**Dmel\CG1677 FI03239p, Drosophila melanogaster [Q9W3R9]**

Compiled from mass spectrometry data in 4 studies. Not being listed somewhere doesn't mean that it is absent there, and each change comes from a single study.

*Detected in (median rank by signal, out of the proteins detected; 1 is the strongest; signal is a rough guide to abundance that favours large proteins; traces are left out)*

• embryo [#890 of 1600 (1 study)]
• testis [#2800 of 5700 (1 study)]
• prepupa [#4400 of 6900 (1 study)]

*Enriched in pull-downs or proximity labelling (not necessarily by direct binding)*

• oligo-dT polyA+ RNA pull-downs from Drosophila S2 cells; UV crosslinked vs non-crosslinked: 11x (n=3)